TGGT1_211030, Uncharacterized protein in Toxoplasma gondii

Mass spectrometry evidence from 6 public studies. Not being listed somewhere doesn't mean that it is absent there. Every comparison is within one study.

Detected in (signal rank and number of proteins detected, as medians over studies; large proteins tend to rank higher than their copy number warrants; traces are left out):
* tachyzoites  #180 of 4400 (3 studies, 170 to 290)
* cultured cells  #210 of 2600 (1 study)

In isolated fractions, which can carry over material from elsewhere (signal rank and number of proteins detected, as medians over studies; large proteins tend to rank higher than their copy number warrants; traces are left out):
* tachyzoites, vesicle-depleted supernatant  #110 of 510 (1 study)
* tachyzoites, secreted proteins  #170 of 610 (1 study)

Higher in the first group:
* Toxoplasma gondii infection vs uninfected, in cultured human cells: quantified only in infected (n=6)